## Bacteroides thetaiotaomicron secA Protein translocase subunit SecA

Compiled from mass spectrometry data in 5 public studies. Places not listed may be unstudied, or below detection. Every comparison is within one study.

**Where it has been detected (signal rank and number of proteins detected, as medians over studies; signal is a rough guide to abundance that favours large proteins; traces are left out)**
- cultured cells: rank 280 of 1900 (4 studies, 100 to 550)
- cultured cells (Bacteroides thetaiotaomicron with Agathobacter rectalis): rank 290 of 2000 (1 study)

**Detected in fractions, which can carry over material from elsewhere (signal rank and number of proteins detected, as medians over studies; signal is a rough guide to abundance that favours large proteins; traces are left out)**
- cultured cells, membranes: rank 390 of 3200 (1 study)

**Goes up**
- whole cells of Bacteroides thetaiotaomicron VPI-5482 | ppGpp0 in rokA deletion vs rokA deletion alone | 1.5× (n=5)